**CDKN2AIP – Uncharacterized protein in Gallus gallus**

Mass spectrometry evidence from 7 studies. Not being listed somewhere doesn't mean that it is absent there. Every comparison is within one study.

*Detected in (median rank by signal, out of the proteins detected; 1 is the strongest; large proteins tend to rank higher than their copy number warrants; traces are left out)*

- bursa of Fabricius (Gallus gallus with Reticuloendotheliosis virus) — no. 1300 of 5600 (1 study)
- midbrain — no. 2400 of 5800 (1 study)
- liver — no. 3200 of 5300 (1 study)
- chondrogenic micromass culture — no. 3400 of 5900 (1 study)
- brain — no. 4100 of 6300 (1 study)

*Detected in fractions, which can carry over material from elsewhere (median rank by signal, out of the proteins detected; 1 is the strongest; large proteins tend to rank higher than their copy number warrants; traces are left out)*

- DT40 cells, chromatin — no. 1100 of 4200 (1 study)

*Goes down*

- chondrogenic micromass cultures from chicken embryonic limb bud chondroprogenitor cells | day 15 vs day 1 of chondrogenic culture | 2.4× (n=3)
- chondrogenic micromass cultures from chicken embryonic limb bud chondroprogenitor cells | day 6 vs day 1 of chondrogenic culture | 1.6× (n=3)

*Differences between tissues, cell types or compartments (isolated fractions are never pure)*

- Gallus gallus embryo cells | migrasomes (collagen) vs cell body | 1.7× lower (n=3)
- Gallus gallus embryo cells | migrasomes (trypsin) vs cell body | 1.6× lower (n=2)